## Macaca fascicularis Aldehyde dehydrogenase 1A1 (ALDH1A1)

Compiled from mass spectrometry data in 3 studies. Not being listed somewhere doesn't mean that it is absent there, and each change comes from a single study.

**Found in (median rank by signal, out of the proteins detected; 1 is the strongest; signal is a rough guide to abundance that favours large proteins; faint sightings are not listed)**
spinal cord: rank 140 of 5200 (1 study)
cerebral cortex: rank 320 of 5300 (1 study)
sperm: rank 690 of 1500 (1 study)

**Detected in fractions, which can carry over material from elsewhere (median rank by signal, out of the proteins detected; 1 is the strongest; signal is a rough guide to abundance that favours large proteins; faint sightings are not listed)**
cerebral cortex, synaptosomes: rank 230 of 7900 (1 study)